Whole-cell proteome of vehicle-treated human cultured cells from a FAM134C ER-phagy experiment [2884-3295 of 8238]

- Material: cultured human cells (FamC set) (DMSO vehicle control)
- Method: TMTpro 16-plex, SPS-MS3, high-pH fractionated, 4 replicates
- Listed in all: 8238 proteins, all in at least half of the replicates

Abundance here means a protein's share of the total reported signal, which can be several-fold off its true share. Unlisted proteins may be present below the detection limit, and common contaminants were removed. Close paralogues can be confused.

rank,gene,name,amount (ppm)
2884,CCDC91,Coiled-coil domain-containing protein 91,99
2885,PML,Protein PML,99
2886,MCCC1,"Methylcrotonoyl-CoA carboxylase subunit alpha, mitochondrial",99
2887,S100A13,Protein S100-A13,99
2888,TAP2,Antigen peptide transporter 2,99
2889,BAZ2B,Bromodomain adjacent to zinc finger domain protein 2B,99
2890,SLC4A7,Sodium bicarbonate cotransporter 3,99
2891,MRPL9,Large ribosomal subunit protein bL9m,99
2892,RALA,Ras-related protein Ral-A,99
2893,LPCAT3,Lysophospholipid acyltransferase 5,99
2894,TRAF1,TNF receptor-associated factor 1,98
2895,RBSN,Rabenosyn-5,98
2896,STEEP1,STING ER exit protein,98
2897,STRN3,Striatin-3,98
2898,L1CAM,Neural cell adhesion molecule L1,98
2899,PHKA1,"Phosphorylase b kinase regulatory subunit alpha, skeletal muscle isoform",98
2900,RTCA,RNA 3'-terminal phosphate cyclase,98
2901,EXOSC2,Exosome complex component RRP4,98
2902,MAGI1,"Membrane-associated guanylate kinase, WW and PDZ domain-containing protein 1",98
2903,BRD7,Bromodomain-containing protein 7,98
2904,CBX1,Chromobox protein homolog 1,98
2905,COG3,Conserved oligomeric Golgi complex subunit 3,98
2906,TACO1,Translational activator of cytochrome c oxidase 1,98
2907,AIFM2,Ferroptosis suppressor protein 1,98
2908,ZNF217,Zinc finger protein 217,98
2909,SRM,Spermidine synthase,98
2910,ATF7IP,Activating transcription factor 7-interacting protein 1,98
2911,ECH1,"Delta(3,5)-Delta(2,4)-dienoyl-CoA isomerase, mitochondrial",98
2912,ACAT2,"Acetyl-CoA acetyltransferase, cytosolic",98
2913,MRPL41,Large ribosomal subunit protein mL41,98
2914,RRAGC,Ras-related GTP-binding protein C,98
2915,CMPK1,UMP-CMP kinase,98
2916,IDH2,"Isocitrate dehydrogenase [NADP], mitochondrial",98
2917,TMED9,Transmembrane emp24 domain-containing protein 9,98
2918,SLC25A1,"Tricarboxylate transport protein, mitochondrial",98
2919,BRD3,Bromodomain-containing protein 3,98
2920,INTS11,Integrator complex subunit 11,98
2921,SUN2,SUN domain-containing protein 2,98
2922,EMC2,ER membrane protein complex subunit 2,98
2923,TRMT61B,"tRNA (adenine(58)-N(1))-methyltransferase, mitochondrial",98
2924,ZFHX3,Zinc finger homeobox protein 3,98
2925,RNGTT,mRNA-capping enzyme,98
2926,EIF6,Eukaryotic translation initiation factor 6,97
2927,NDC1,Nucleoporin NDC1,97
2928,NDUFB10,NADH dehydrogenase [ubiquinone] 1 beta subcomplex subunit 10,97
2929,RMND1,Required for meiotic nuclear division protein 1 homolog,97
2930,GCDH,"Glutaryl-CoA dehydrogenase, mitochondrial",97
2931,USP13,Ubiquitin carboxyl-terminal hydrolase 13,97
2932,MTNAP1,Mitochondrial nucleoid-associated protein 1,97
2933,EDC3,Enhancer of mRNA-decapping protein 3,97
2934,RPS20,Small ribosomal subunit protein uS10,97
2935,MTA1,Metastasis-associated protein MTA1,97
2936,NCK1,SH2/SH3 adapter protein NCK1,97
2937,H2AZ2,Histone H2A.V,97
2938,MED4,Mediator of RNA polymerase II transcription subunit 4,97
2939,ARL8B,ADP-ribosylation factor-like protein 8B,97
2940,CHCHD3,MICOS complex subunit MIC19,97
2941,MBOAT7,Membrane-bound acylglycerophosphatidylinositol O-acyltransferase MBOAT7,97
2942,SERPINB6,Serpin B6,97
2943,MTMR12,Myotubularin-related protein 12,97
2944,RASAL2,Ras GTPase-activating protein nGAP,97
2945,NOM1,Nucleolar MIF4G domain-containing protein 1,97
2946,QPRT,Nicotinate-nucleotide pyrophosphorylase [carboxylating],97
2947,TAF7,Transcription initiation factor TFIID subunit 7,97
2948,GNA12,Guanine nucleotide-binding protein subunit alpha-12,97
2949,ZBTB11,Zinc finger and BTB domain-containing protein 11,97
2950,TSC1,Hamartin,97
2951,USP16,Ubiquitin carboxyl-terminal hydrolase 16,97
2952,TGFB1,Transforming growth factor beta-1 proprotein,97
2953,JADE1,Protein Jade-1,97
2954,NDUFAF1,"Complex I intermediate-associated protein 30, mitochondrial",97
2955,HARS2,"Histidine--tRNA ligase, mitochondrial",97
2956,RBBP7,Histone-binding protein RBBP7,97
2957,PTPN2,Tyrosine-protein phosphatase non-receptor type 2,97
2958,IKBKG,NF-kappa-B essential modulator,97
2959,DENR,Density-regulated protein,97
2960,NIP7,60S ribosome subunit biogenesis protein NIP7 homolog,97
2961,ICE1,Little elongation complex subunit 1,97
2962,ARID4B,AT-rich interactive domain-containing protein 4B,97
2963,ZFP36L1,mRNA decay activator protein ZFP36L1,96
2964,L3HYPDH,Trans-3-hydroxy-L-proline dehydratase,96
2965,TRIM56,E3 ubiquitin-protein ligase TRIM56,96
2966,RPUSD2,Pseudouridylate synthase RPUSD2,96
2967,ARHGAP21,Rho GTPase-activating protein 21,96
2968,AP1S1,AP-1 complex subunit sigma-1A,96
2969,MIS18A,Protein Mis18-alpha,96
2970,ASL,Argininosuccinate lyase,96
2971,MRPL50,Large ribosomal subunit protein mL50,96
2972,KIF7,Kinesin-like protein KIF7,96
2973,MBD3,Methyl-CpG-binding domain protein 3,96
2974,HDHD5,Haloacid dehalogenase-like hydrolase domain-containing 5,96
2975,ISG20L2,Interferon-stimulated 20 kDa exonuclease-like 2,96
2976,REEP5,Receptor expression-enhancing protein 5,96
2977,ARHGAP12,Rho GTPase-activating protein 12,96
2978,GIPC1,PDZ domain-containing protein GIPC1,96
2979,SLC16A1,Monocarboxylate transporter 1,96
2980,TLE3,Transducin-like enhancer protein 3,96
2981,SCAMP3,Secretory carrier-associated membrane protein 3,96
2982,ITSN1,Intersectin-1,96
2983,KDM3A,Lysine-specific demethylase 3A,96
2984,MAGT1,Dolichyl-diphosphooligosaccharide--protein glycosyltransferase subunit MAGT1,96
2985,IMP4,U3 small nucleolar ribonucleoprotein protein IMP4,96
2986,MTG2,Mitochondrial ribosome-associated GTPase 2,95
2987,COG2,Conserved oligomeric Golgi complex subunit 2,95
2988,MRPL30,Large ribosomal subunit protein uL30m,95
2989,GNB2,Guanine nucleotide-binding protein G(I)/G(S)/G(T) subunit beta-2,95
2990,NECAP1,Adaptin ear-binding coat-associated protein 1,95
2991,UBXN4,UBX domain-containing protein 4,95
2992,MRPS18B,Small ribosomal subunit protein mS40,95
2993,COL6A1,Collagen alpha-1(VI) chain,95
2994,IRF2BPL,Probable E3 ubiquitin-protein ligase IRF2BPL,95
2995,GFUS,GDP-L-fucose synthase,95
2996,GOLPH3,Golgi phosphoprotein 3,95
2997,CHP1,Calcineurin B homologous protein 1,95
2998,USP48,Ubiquitin carboxyl-terminal hydrolase 48,95
2999,IGBP1,Immunoglobulin-binding protein 1,95
3000,SP3,Transcription factor Sp3,95
3001,TOP3A,DNA topoisomerase 3-alpha,95
3002,MBNL1,Muscleblind-like protein 1,95
3003,LRRC8E,Volume-regulated anion channel subunit LRRC8E,95
3004,DLGAP4,Disks large-associated protein 4,95
3005,PRPF38B,Pre-mRNA-splicing factor 38B,95
3006,RBMS2,"RNA-binding motif, single-stranded-interacting protein 2",95
3007,GOLGA5,Golgin subfamily A member 5,94
3008,ARPC3,Actin-related protein 2/3 complex subunit 3,94
3009,SPATA20,Spermatogenesis-associated protein 20,94
3010,MAD2L1,Mitotic spindle assembly checkpoint protein MAD2A,94
3011,PELO,Protein pelota homolog,94
3012,PBDC1,Protein PBDC1,94
3013,SPRYD4,SPRY domain-containing protein 4,94
3014,GPX8,Probable glutathione peroxidase 8,94
3015,DDRGK1,DDRGK domain-containing protein 1,94
3016,ROBO1,Roundabout homolog 1,94
3017,CPA4,Carboxypeptidase A4,94
3018,ARL3,ADP-ribosylation factor-like protein 3,94
3019,KANK2,KN motif and ankyrin repeat domain-containing protein 2,94
3020,KDM5A,Lysine-specific demethylase 5A,94
3021,ASPSCR1,Tether containing UBX domain for GLUT4,94
3022,RPUSD4,"Pseudouridylate synthase RPUSD4, mitochondrial",94
3023,CSTF2,Cleavage stimulation factor subunit 2,94
3024,TTI1,TELO2-interacting protein 1 homolog,94
3025,SARS2,"Serine--tRNA ligase, mitochondrial",94
3026,ORC2,Origin recognition complex subunit 2,94
3027,PTCD1,"Pentatricopeptide repeat-containing protein 1, mitochondrial",94
3028,NDUFAF4,NADH dehydrogenase [ubiquinone] 1 alpha subcomplex assembly factor 4,93
3029,MRM3,"rRNA methyltransferase 3, mitochondrial",93
3030,EMC3,ER membrane protein complex subunit 3,93
3031,DUSP12,Dual specificity protein phosphatase 12,93
3032,CNOT3,CCR4-NOT transcription complex subunit 3,93
3033,FNBP1,Formin-binding protein 1,93
3034,ATP11A,Phospholipid-transporting ATPase IH,93
3035,RPL37A,Large ribosomal subunit protein eL43,93
3036,VPS36,Vacuolar protein-sorting-associated protein 36,93
3037,CENPU,Centromere protein U,93
3038,VPS28,Vacuolar protein sorting-associated protein 28 homolog,93
3039,S100A10,Protein S100-A10,93
3040,ADPRS,ADP-ribosylhydrolase ARH3,93
3041,MBD1,Methyl-CpG-binding domain protein 1,93
3042,CUTA,Protein CutA,93
3043,ARF4,ADP-ribosylation factor 4,93
3044,HSPA12A,Heat shock 70 kDa protein 12A,93
3045,LRRC20,Leucine-rich repeat-containing protein 20,93
3046,S100A11,Protein S100-A11,93
3047,GLA,Alpha-galactosidase A,93
3048,MYO19,Unconventional myosin-XIX,93
3049,DAZAP1,DAZ-associated protein 1,93
3050,FAM83D,Protein FAM83D,93
3051,KIF5C,Kinesin heavy chain isoform 5C,93
3052,HAUS6,HAUS augmin-like complex subunit 6,93
3053,SEC13,Protein SEC13 homolog,93
3054,OCRL,Inositol polyphosphate 5-phosphatase OCRL,92
3055,NBEAL2,Neurobeachin-like protein 2,92
3056,SF3B6,Splicing factor 3B subunit 6,92
3057,ATP5MJ,"ATP synthase F(0) complex subunit j, mitochondrial",92
3058,CC2D1B,Coiled-coil and C2 domain-containing protein 1B,92
3059,ASPM,Abnormal spindle-like microcephaly-associated protein,92
3060,SPCS2,Signal peptidase complex subunit 2,92
3061,BANF1,Barrier-to-autointegration factor,92
3062,UFSP2,Ufm1-specific protease 2,92
3063,CISD3,"CDGSH iron-sulfur domain-containing protein 3, mitochondrial",92
3064,HDAC6,Protein deacetylase HDAC6,92
3065,SLC7A1,High affinity cationic amino acid transporter 1,92
3066,GCLM,Glutamate--cysteine ligase regulatory subunit,92
3067,TBC1D13,TBC1 domain family member 13,92
3068,COL6A2,Collagen alpha-2(VI) chain,92
3069,CLSPN,Claspin,92
3070,MYG1,MYG1 exonuclease,92
3071,REPS1,RalBP1-associated Eps domain-containing protein 1,92
3072,GMPR2,GMP reductase 2,92
3073,STOM,Stomatin,92
3074,CORO1B,Coronin-1B,92
3075,POLR1F,DNA-directed RNA polymerase I subunit RPA43,92
3076,RAB3B,Ras-related protein Rab-3B,92
3077,TTF1,Transcription termination factor 1,92
3078,C17orf75,Protein Njmu-R1,92
3079,RECQL4,ATP-dependent DNA helicase Q4,92
3080,HELZ,Probable helicase with zinc finger domain,92
3081,MACO1,Macoilin,92
3082,NUP35,Nucleoporin NUP35,91
3083,DPH2,2-(3-amino-3-carboxypropyl)histidine synthase subunit 2,91
3084,HPF1,Histone PARylation factor 1,91
3085,MALT1,Mucosa-associated lymphoid tissue lymphoma translocation protein 1,91
3086,PQBP1,Polyglutamine-binding protein 1,91
3087,CHLSN,Protein cholesin,91
3088,COBLL1,Cordon-bleu protein-like 1,91
3089,GGA3,ADP-ribosylation factor-binding protein GGA3,91
3090,HNRNPLL,Heterogeneous nuclear ribonucleoprotein L-like,91
3091,AK3,"GTP:AMP phosphotransferase AK3, mitochondrial",91
3092,GMDS,"GDP-mannose 4,6 dehydratase",91
3093,PINX1,PIN2/TERF1-interacting telomerase inhibitor 1,91
3094,CHML,Rab proteins geranylgeranyltransferase component A 2,91
3095,NECTIN2,Nectin-2,91
3096,MICALL2,MICAL-like protein 2,91
3097,BLVRB,Flavin reductase (NADPH),91
3098,BNIP1,Vesicle transport protein SEC20,91
3099,NCBP2,Nuclear cap-binding protein subunit 2,91
3100,NDUFB11,"NADH dehydrogenase [ubiquinone] 1 beta subcomplex subunit 11, mitochondrial",91
3101,WFS1,Wolframin,91
3102,DENND4C,DENN domain-containing protein 4C,91
3103,ELP6,Elongator complex protein 6,91
3104,LRRC57,Leucine-rich repeat-containing protein 57,91
3105,ARIH2,E3 ubiquitin-protein ligase ARIH2,91
3106,QRICH1,Transcriptional regulator QRICH1,91
3107,MPHOSPH6,M-phase phosphoprotein 6,91
3108,CASC3,Protein CASC3,91
3109,BRIP1,Fanconi anemia group J protein,91
3110,FHL1,Four and a half LIM domains protein 1,91
3111,DPH5,Diphthine methyl ester synthase,90
3112,FRG1,Protein FRG1,90
3113,SKA3,Spindle and kinetochore-associated protein 3,90
3114,GUSB,Beta-glucuronidase,90
3115,SHMT1,"Serine hydroxymethyltransferase, cytosolic",90
3116,MRPS6,Small ribosomal subunit protein bS6m,90
3117,WIZ,Protein Wiz,90
3118,DCP1A,mRNA-decapping enzyme 1A,90
3119,VEZF1,Vascular endothelial zinc finger 1,90
3120,FDPS,Farnesyl pyrophosphate synthase,90
3121,PNISR,Arginine/serine-rich protein PNISR,90
3122,PCLAF,PCNA-associated factor,90
3123,NIF3L1,NIF3-like protein 1,90
3124,TANGO6,Transport and Golgi organization protein 6 homolog,90
3125,SPC25,Kinetochore protein Spc25,90
3126,GNB1,Guanine nucleotide-binding protein G(I)/G(S)/G(T) subunit beta-1,90
3127,RNASEH2B,Ribonuclease H2 subunit B,90
3128,MRPL58,Large ribosomal subunit protein mL62,90
3129,KIFBP,KIF-binding protein,90
3130,H2AC25,Histone H2A type 3,90
3131,FKBP5,Peptidyl-prolyl cis-trans isomerase FKBP5,90
3132,COPS7A,COP9 signalosome complex subunit 7a,90
3133,USP1,Ubiquitin carboxyl-terminal hydrolase 1,90
3134,KATNA1,Katanin p60 ATPase-containing subunit A1,90
3135,ABI1,Abl interactor 1,90
3136,ARL1,ADP-ribosylation factor-like protein 1,90
3137,NUP58,Nucleoporin p58/p45,90
3138,RAB8B,Ras-related protein Rab-8B,90
3139,MRPS10,Small ribosomal subunit protein uS10m,90
3140,CRYZL1,Quinone oxidoreductase-like protein 1,90
3141,OIP5,Protein Mis18-beta,90
3142,KPNA1,Importin subunit alpha-5,89
3143,KIN,DNA/RNA-binding protein KIN17,89
3144,DPY19L1,Protein C-mannosyl-transferase DPY19L1,89
3145,TFCP2,Alpha-globin transcription factor CP2,89
3146,CHD6,Chromodomain-helicase-DNA-binding protein 6,89
3147,SMNDC1,Survival of motor neuron-related-splicing factor 30,89
3148,COQ5,"2-methoxy-6-polyprenyl-1,4-benzoquinol methylase, mitochondrial",89
3149,ARPC4,Actin-related protein 2/3 complex subunit 4,89
3150,CKAP2L,Cytoskeleton-associated protein 2-like,89
3151,ZNF451,E3 SUMO-protein ligase ZNF451,89
3152,ARHGAP35,Rho GTPase-activating protein 35,89
3153,LSM12,Protein LSM12,89
3154,RPS27,Small ribosomal subunit protein eS27,89
3155,STAM2,Signal transducing adapter molecule 2,89
3156,HDAC7,Histone deacetylase 7,89
3157,UPP1,Uridine phosphorylase 1,89
3158,PRDM2,PR domain zinc finger protein 2,89
3159,PEPD,Xaa-Pro dipeptidase,89
3160,VANGL1,Vang-like protein 1,88
3161,EXOSC6,Exosome complex component MTR3,88
3162,NPM3,Nucleoplasmin-3,88
3163,FAM120B,Constitutive coactivator of peroxisome proliferator-activated receptor gamma,88
3164,ADAM17,Disintegrin and metalloproteinase domain-containing protein 17,88
3165,PAIP1,Polyadenylate-binding protein-interacting protein 1,88
3166,SSR1,Translocon-associated protein subunit alpha,88
3167,NDRG1,Protein NDRG1,88
3168,ALMS1,Centrosome-associated protein ALMS1,88
3169,NFRKB,Nuclear factor related to kappa-B-binding protein,88
3170,DDX60L,Probable ATP-dependent RNA helicase DDX60-like,88
3171,CBFB,Core-binding factor subunit beta,88
3172,DUT,"Deoxyuridine 5'-triphosphate nucleotidohydrolase, mitochondrial",88
3173,ARAF,Serine/threonine-protein kinase A-Raf,88
3174,CYB5R1,NADH-cytochrome b5 reductase 1,88
3175,POGLUT2,Protein O-glucosyltransferase 2,88
3176,FAM98A,Protein FAM98A,88
3177,YJU2,Splicing factor YJU2,88
3178,HEBP1,Heme-binding protein 1,88
3179,DAGLB,Diacylglycerol lipase-beta,88
3180,VPS18,Vacuolar protein sorting-associated protein 18 homolog,88
3181,PTMS,Parathymosin,88
3182,TBC1D9B,TBC1 domain family member 9B,88
3183,SIN3B,Paired amphipathic helix protein Sin3b,88
3184,RAD51AP1,RAD51-associated protein 1,88
3185,CLPTM1L,Lipid scramblase CLPTM1L,88
3186,ACOX1,Peroxisomal acyl-coenzyme A oxidase 1,87
3187,NDUFA2,NADH dehydrogenase [ubiquinone] 1 alpha subcomplex subunit 2,87
3188,ATG3,Ubiquitin-like-conjugating enzyme ATG3,87
3189,HMGCL,"Hydroxymethylglutaryl-CoA lyase, mitochondrial",87
3190,GFM2,"Ribosome-releasing factor 2, mitochondrial",87
3191,CCDC90B,"Coiled-coil domain-containing protein 90B, mitochondrial",87
3192,ARHGAP17,Rho GTPase-activating protein 17,87
3193,SOD2,"Superoxide dismutase [Mn], mitochondrial",87
3194,PUS7L,Pseudouridylate synthase PUS7L,87
3195,CXADR,Coxsackievirus and adenovirus receptor,87
3196,ARHGEF40,Rho guanine nucleotide exchange factor 40,87
3197,UQCRFS1,"Cytochrome b-c1 complex subunit Rieske, mitochondrial",87
3198,DBI,Acyl-CoA-binding protein,87
3199,CXXC1,CXXC-type zinc finger protein 1,87
3200,PDGFRB,Platelet-derived growth factor receptor beta,87
3201,MSI2,RNA-binding protein Musashi homolog 2,87
3202,PIR,Pirin,86
3203,LPIN1,Phosphatidate phosphatase LPIN1,86
3204,UBAC1,Ubiquitin-associated domain-containing protein 1,86
3205,RPL29,Large ribosomal subunit protein eL29,86
3206,STK38,Serine/threonine-protein kinase 38,86
3207,BAX,Apoptosis regulator BAX,86
3208,ACAD10,Acyl-CoA dehydrogenase family member 10,86
3209,CCDC50,Coiled-coil domain-containing protein 50,86
3210,ATPAF1,ATP synthase mitochondrial F1 complex assembly factor 1,86
3211,IGF1R,Insulin-like growth factor 1 receptor,86
3212,PPP2R5C,Serine/threonine-protein phosphatase 2A 56 kDa regulatory subunit gamma isoform,86
3213,MAT2B,Methionine adenosyltransferase 2 subunit beta,86
3214,TTC4,Tetratricopeptide repeat protein 4,86
3215,CDKAL1,Threonylcarbamoyladenosine tRNA methylthiotransferase,86
3216,METTL14,N(6)-adenosine-methyltransferase non-catalytic subunit METTL14,86
3217,INPP5F,Phosphatidylinositide phosphatase SAC2,86
3218,LSM4,U6 snRNA-associated Sm-like protein LSm4,86
3219,KATNAL1,Katanin p60 ATPase-containing subunit A-like 1,86
3220,TGS1,Trimethylguanosine synthase,86
3221,TRIM47,E3 ubiquitin-protein ligase TRIM47,86
3222,RINT1,RAD50-interacting protein 1,86
3223,SLC39A10,Zinc transporter ZIP10,86
3224,POLD2,DNA polymerase delta subunit 2,86
3225,RNF2,E3 ubiquitin-protein ligase RING2,86
3226,PITPNA,Phosphatidylinositol transfer protein alpha isoform,86
3227,POLE2,DNA polymerase epsilon subunit 2,86
3228,CEP192,Centrosomal protein of 192 kDa,86
3229,CHD3,Chromodomain-helicase-DNA-binding protein 3,86
3230,MAP3K4,Mitogen-activated protein kinase kinase kinase 4,86
3231,NFIC,Nuclear factor 1 C-type,86
3232,MINPP1,Multiple inositol polyphosphate phosphatase 1,86
3233,CPNE8,Copine-8,86
3234,CBL,E3 ubiquitin-protein ligase CBL,86
3235,VPS11,Vacuolar protein sorting-associated protein 11 homolog,86
3236,COQ9,"Ubiquinone biosynthesis protein COQ9, mitochondrial",85
3237,PUM2,Pumilio homolog 2,85
3238,ZZEF1,Zinc finger ZZ-type and EF-hand domain-containing protein 1,85
3239,EEFSEC,Selenocysteine-specific elongation factor,85
3240,CEP43,Centrosomal protein 43,85
3241,NUCKS1,Nuclear ubiquitous casein and cyclin-dependent kinase substrate 1,85
3242,LARP4B,La-related protein 4B,85
3243,SETDB1,Histone-lysine N-methyltransferase SETDB1,85
3244,ARMC10,Armadillo repeat-containing protein 10,85
3245,MKLN1,Muskelin,85
3246,RAD23A,UV excision repair protein RAD23 homolog A,85
3247,WDR77,Methylosome protein WDR77,85
3248,CCNY,Cyclin-Y,85
3249,PFDN2,Prefoldin subunit 2,85
3250,PGP,Glycerol-3-phosphate phosphatase,85
3251,TGIF2LX,Homeobox protein TGIF2LX,85
3252,MRPL14,Large ribosomal subunit protein uL14m,85
3253,ACAA1,"3-ketoacyl-CoA thiolase, peroxisomal",85
3254,MTUS1,Microtubule-associated tumor suppressor 1,85
3255,FNTB,Protein farnesyltransferase subunit beta,85
3256,SUMO3,Small ubiquitin-related modifier 3,85
3257,EXOSC3,Exosome complex component RRP40,85
3258,SASS6,Spindle assembly abnormal protein 6 homolog,85
3259,C19orf47,Uncharacterized protein C19orf47,85
3260,MCU,"Calcium uniporter protein, mitochondrial",85
3261,NEDD8,Ubiquitin-like protein NEDD8,85
3262,TAB1,TGF-beta-activated kinase 1 and MAP3K7-binding protein 1,85
3263,QTRT2,Queuine tRNA-ribosyltransferase accessory subunit 2,85
3264,PPM1B,Protein phosphatase 1B,85
3265,YTHDF2,YTH domain-containing family protein 2,85
3266,NPC1,NPC intracellular cholesterol transporter 1,85
3267,CD9,CD9 antigen,85
3268,PRKAB2,5'-AMP-activated protein kinase subunit beta-2,85
3269,SH3GLB1,Endophilin-B1,84
3270,IMPDH1,Inosine-5'-monophosphate dehydrogenase 1,84
3271,ING5,Inhibitor of growth protein 5,84
3272,NT5DC2,5'-nucleotidase domain-containing protein 2,84
3273,PPIL1,Peptidyl-prolyl cis-trans isomerase-like 1,84
3274,PRKACB,cAMP-dependent protein kinase catalytic subunit beta,84
3275,CGAS,Cyclic GMP-AMP synthase,84
3276,LRRFIP2,Leucine-rich repeat flightless-interacting protein 2,84
3277,LRRC8C,Volume-regulated anion channel subunit LRRC8C,84
3278,TIMMDC1,"Complex I assembly factor TIMMDC1, mitochondrial",84
3279,WDR26,WD repeat-containing protein 26,84
3280,NAA40,N-alpha-acetyltransferase 40,84
3281,SLC39A14,Metal cation symporter ZIP14,84
3282,ANO6,Anoctamin-6,84
3283,HMCES,Abasic site processing protein HMCES,84
3284,TIPRL,TIP41-like protein,84
3285,ACY1,Aminoacylase-1,84
3286,DNAJC21,DnaJ homolog subfamily C member 21,84
3287,FOSL1,Fos-related antigen 1,84
3288,SLX9,Ribosome biogenesis protein SLX9 homolog,84
3289,ESCO2,N-acetyltransferase ESCO2,84
3290,KIF1C,Kinesin-like protein KIF1C,84
3291,PIN1,Peptidyl-prolyl cis-trans isomerase NIMA-interacting 1,84
3292,RELCH,RAB11-binding protein RELCH,84
3293,SHPRH,E3 ubiquitin-protein ligase SHPRH,84
3294,SPARC,SPARC,84
3295,PSMG2,Proteasome assembly chaperone 2,84